# Carbonic anhydrase (LOC107903740) in Gossypium hirsutum

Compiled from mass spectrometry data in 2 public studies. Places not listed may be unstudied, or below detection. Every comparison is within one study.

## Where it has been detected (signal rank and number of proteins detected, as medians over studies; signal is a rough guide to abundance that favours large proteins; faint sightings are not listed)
* mature pollen [rank 150 of 4400 (1 study)]
* pollen [rank 230 of 810 (1 study)]
* pollen, binucleate microspore stage [rank 560 of 4500 (1 study)]
* anther [rank 1200 of 3100 (1 study)]
* pollen, tetrad stage [rank 2400 of 4400 (1 study)]
* pollen, uninucleate microspore stage [rank 3000 of 4400 (1 study)]